## Positive-ion lipid species in left ventricle from young healthy human donors

Left ventricular tissue came from structurally normal donor hearts that were suitable for transplantation but were not used. It was snap-frozen in the operating room and stored cryopreserved. The donors were 25 years of age or younger. Lipids were extracted with methyl-tert-butyl ether and measured by reversed-phase LC-MS/MS in positive ion mode, which mainly captures choline-containing phospholipids, sphingolipids, glycerolipids and acylcarnitines.

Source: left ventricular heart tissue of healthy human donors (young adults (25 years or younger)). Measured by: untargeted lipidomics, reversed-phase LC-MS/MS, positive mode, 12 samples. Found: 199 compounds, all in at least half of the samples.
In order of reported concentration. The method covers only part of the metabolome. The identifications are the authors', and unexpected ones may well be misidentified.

| Molecule | Detected in |
| --- | --- |
| PC 16:0_18:1 | 12/12 |
| PC 16:0_18:2 | 12/12 |
| PC 16:0_20:4 | 12/12 |
| PC 16:0_16:1 | 12/12 |
| PC 18:1_18:2 | 12/12 |
| PC 16:0_16:0 | 12/12 |
| PC O-16:1_18:2 | 12/12 |
| PC 16:0_22:6 | 12/12 |
| PC 18:0_18:1 | 12/12 |
| PC 18:0_20:4 | 12/12 |
| PC O-18:2_20:4 | 12/12 |
| PC 16:0_14:0 | 12/12 |
| LPC 20:4 | 12/12 |
| PC 16:0_20:5 | 12/12 |
| PC O-16:1_18:1 | 12/12 |
| LPC 18:2 | 12/12 |
| PC 17:0_18:2 | 12/12 |
| PC O-16:0_20:4 | 12/12 |
| PC 17:0_18:1 | 12/12 |
| PC 15:0_18:1 | 12/12 |
| LPC 18:1 | 12/12 |
| PC O-16:1_22:6 | 12/12 |
| PC 14:0_20:4 | 12/12 |
| LPC 16:0 | 12/12 |
| PC O-18:1_20:4 | 12/12 |
| PC 15:0_18:2 | 12/12 |
| PC 18:1_20:4 | 12/12 |
| PC O-18:1_16:0 | 12/12 |
| PC 18:0_20:3 | 12/12 |
| PC 20:1_18:2 | 12/12 |
| SM 34:1;O2 | 12/12 |
| PC 18:0_16:0 | 12/12 |
| PC 16:1_20:4 | 12/12 |
| PC 16:0_22:4 | 12/12 |
| PC 18:1_22:6 | 12/12 |
| PC 17:0_20:4 | 12/12 |
| PC 18:0_22:5 | 12/12 |
| PC 15:0_20:4 | 12/12 |
| LPC 22:5 | 12/12 |
| SM 20:1;O2/16:0 | 12/12 |
| PC 18:1_22:5 | 12/12 |
| TG 16:0_16:0_18:1 | 12/12 |
| PC O-18:1_18:2 | 12/12 |
| TG 15:0_16:1_18:1 | 12/12 |
| TG 16:0_16:0_16:1 | 12/12 |
| TG 16:0_16:1_18:1 | 12/12 |
| PC O-18:0_20:4 | 12/12 |
| LPC 22:6 | 12/12 |
| TG 16:0_16:0_16:0 | 12/12 |
| TG 14:0_16:0_16:1 | 12/12 |
| TG 16:0_18:1_18:1 | 12/12 |
| PC O-18:2_22:5 | 12/12 |
| TG 16:0_16:1_17:0 | 12/12 |
| PC 15:0_16:0 | 12/12 |
| PC O-18:2_22:6 | 11/12 |
| TG 16:1_14:0_18:1 | 12/12 |
| TG 15:0_16:0_16:1 | 12/12 |
| PC O-16:0_16:0 | 12/12 |
| TG 15:0_16:0_16:0 | 12/12 |
| TG 14:0_15:0_16:0 | 12/12 |
| PC O-16:1_20:4 | 12/12 |
| PC 19:0_22:6 | 12/12 |
| PC 19:0_22:5 | 12/12 |
| TG 14:0_16:0_16:0 | 12/12 |
| TG 18:1_18:1_18:1 | 12/12 |
| TG 16:1_18:1_18:1 | 12/12 |
| DG 16:0_18:0 | 12/12 |
| TG 16:0_16:0_17:0 | 12/12 |
| TG 16:0_17:1_18:1 | 12/12 |
| TG 16:0_18:0_18:1 | 12/12 |
| TG 16:0_16:0_18:0 | 12/12 |
| TG 18:1_18:1_18:2 | 12/12 |
| LPC 20:3 | 12/12 |
| PC 18:0_22:4 | 12/12 |
| TG 16:0_17:0_18:1 | 12/12 |
| TG 16:1_16:1_18:1 | 12/12 |
| LPC 18:0 | 12/12 |
| PC 16:0_17:0 | 12/12 |
| SM 36:2;O2 | 12/12 |
| DG 18:2_18:2 | 12/12 |
| DG 18:0_18:0 | 12/12 |
| TG 15:0_16:1_16:1 | 12/12 |
| DG 18:0_18:2 | 12/12 |
| TG 14:0_14:0_16:0 | 12/12 |
| SM 42:2;O2 | 12/12 |
| TG 18:0_18:1_18:1 | 12/12 |
| HexCer 20:1;O3/20:4 | 12/12 |
| DG 16:0_18:1 | 12/12 |
| TG 16:1_17:1_18:1 | 12/12 |
| DG 16:0_16:0 | 12/12 |
| TG 14:0_15:0_16:1 | 12/12 |
| LPC 20:5 | 12/12 |
| TG 16:0_18:0_18:0 | 12/12 |
| TG 17:0_18:1_18:1 | 12/12 |
| TG 14:0_16:1_16:1 | 12/12 |
| DG 18:1_18:2 | 12/12 |
| SM 34:0;O2 | 12/12 |
| TG 17:1_18:1_18:1 | 12/12 |
| TG 18:0_18:0_18:1 | 12/12 |
| TG 16:1_16:1_16:1 | 12/12 |
| LPC 22:4 | 12/12 |
| TG 16:1_16:1_17:1 | 12/12 |
| HexCer 18:1;O2/22:4 | 12/12 |
| DG 18:1_14:0 | 12/12 |
| TG 16:0_16:1_24:0 | 12/12 |
| TG 18:0_18:0_18:0 | 12/12 |
| SM 42:3;O2 | 12/12 |
| SM 40:1;O2 | 12/12 |
| SM 38:1;O2 | 12/12 |
| TG 16:1_14:0_14:0 | 12/12 |
| LPC 16:1 | 12/12 |
| TG 16:0_18:1_20:4 | 12/12 |
| DG 16:1_18:1 | 12/12 |
| TG 16:0_18:2_18:2 | 12/12 |
| SM 38:2;O2 | 12/12 |
| TG 18:1_18:1_20:0 | 12/12 |
| SM 40:2;O2 | 12/12 |
| SM 32:4;O2 | 12/12 |
| LPC O-16:1 | 12/12 |
| TG 18:1_18:2_18:2 | 12/12 |
| SM 35:1;O2 | 12/12 |
| SM 34:2;O2 | 12/12 |
| CAR 18:1 | 12/12 |
| LPC 19:0 | 12/12 |
| HexCer 18:1;O2/20:4 | 12/12 |
| LPC 14:0 | 12/12 |
| CAR 16:0 | 12/12 |
| HexCer 20:0;O3/20:4 | 12/12 |
| HexCer 18:0;O2/20:4 | 12/12 |
| DG 18:1_20:4 | 12/12 |
| SM 32:1;O2 | 12/12 |
| DG 18:0_18:1 | 12/12 |
| SM 42:1;O2 | 12/12 |
| LPC 15:0 | 12/12 |
| DG 16:0_20:4 | 12/12 |
| CAR 18:0 | 12/12 |
| SM 41:2;O2 | 12/12 |
| SM 42:4;O2 | 12/12 |
| CAR 16:1 | 12/12 |
| HexCer 19:0;O2/20:4 | 12/12 |
| CAR 14:0 | 12/12 |
| CAR 6:0 | 12/12 |
| SM 41:1;O2 | 12/12 |
| LPC O-16:2 | 12/12 |
| CAR 8:0 | 12/12 |
| LPC 20:2 | 12/12 |
| LPC O-18:3 | 12/12 |
| LPC O-18:2 | 12/12 |
| DG 18:0_20:3 | 12/12 |
| LPC O-16:0 | 12/12 |
| CAR 20:1 | 12/12 |
| LPC 20:1 | 12/12 |
| SM 37:2;O2 | 12/12 |
| CAR 18:2 | 12/12 |
| SM 37:1;O2 | 12/12 |
| LPC 17:1 | 12/12 |
| HexCer 20:0;O2/22:6 | 12/12 |
| SM 39:1;O2 | 12/12 |
| LPC O-18:1 | 12/12 |
| SM 44:4;O2 | 12/12 |
| CAR 10:0 | 12/12 |
| Cer 18:1;O2/16:0 | 12/12 |
| Cer 18:1;O2/24:1 | 12/12 |
| DG 18:0_22:5 | 12/12 |
| CAR 12:0 | 12/12 |
| Cer 18:1;O2/18:0 | 12/12 |
| SM 43:4;O2 | 12/12 |
| Cer 18:2;O2/24:1 | 12/12 |
| SM 43:2;O2 | 12/12 |
| CAR 20:2 | 12/12 |
| Cer 18:2;O2/18:0 | 12/12 |
| SM 42:1;O3 | 12/12 |
| CAR 19:0 | 12/12 |
| CAR 19:1 | 12/12 |
| CAR 17:0 | 12/12 |
| Cer 18:2;O2/22:0 | 12/12 |
| CAR 21:1 | 12/12 |
| Cer 18:1;O2/24:0 | 12/12 |
| Cer 18:1;O2/22:0 | 12/12 |
| HexCer 18:0;O3/22:0 | 12/12 |
| CAR 20:0 | 12/12 |
| HexCer 18:1;O2/24:0 | 12/12 |
| Cer 18:1;O2/23:0 | 12/12 |
| CAR 22:1 | 11/12 |
| CAR 18:3 | 12/12 |
| CAR 22:2 | 12/12 |
| CAR 13:0 | 12/12 |
| CAR 12:1 | 12/12 |
| HexCer 18:0;O3/23:0 | 12/12 |
| CAR 10:1 | 12/12 |
| HexCer 18:1;O2/24:1 | 12/12 |
| CAR 20:4 | 12/12 |
| CAR 9:0 | 12/12 |
| CAR 14:2 | 12/12 |
| CAR 21:0 | 11/12 |
| Cer 18:2;O2/23:0 | 12/12 |
| CAR 22:4 | 12/12 |
| HexCer 42:1;O2 | 12/12 |
| HexCer 41:1;O2 | 12/12 |

Phosphatidylcholines lead the list, with PC 16:0_18:1 and PC 16:0_18:2 well ahead of the rest, followed by arachidonate-containing and ether-linked PC species. Triglycerides, sphingomyelins, ceramides and acylcarnitines rank lower. Ethanolamine and anionic phospholipids are reported from the negative-ion run instead, and some lysophosphatidylcholine may come from blood retained in the tissue.